TG 21:0_18:1_18:2

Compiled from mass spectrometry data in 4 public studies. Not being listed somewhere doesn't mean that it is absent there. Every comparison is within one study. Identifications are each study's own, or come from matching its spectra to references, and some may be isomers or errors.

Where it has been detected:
- whole body (Haemonchus contortus) [1 study]
- brown adipose tissue (Mus musculus) [1 study]
- kidney (Mus musculus) [1 study]
- liver (Mus musculus) [1 study]
- small intestine (Mus musculus) [1 study]
- testis (Mus musculus) [1 study]
- blood serum (Mus musculus) [1 study]
- blood plasma (Rattus norvegicus) [1 study]

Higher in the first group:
- after meal vs before meal, control low-fat diet, in blood plasma of rats fed a low-fat control diet: 2.5-fold (n=10)
- after meal vs before meal, high-fat diet, in blood plasma of rats fed a high-fat diet: 1.9-fold (n=10)

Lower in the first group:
- high-fat diet vs chow diet, both with plain water, in serum of adult male C57BL/6 mice: 1.6-fold (n=11)
- Fads2 knockout vs wild type, in liver of 8-10 week old male C57BL/6J mice: 1.8-fold (n=3)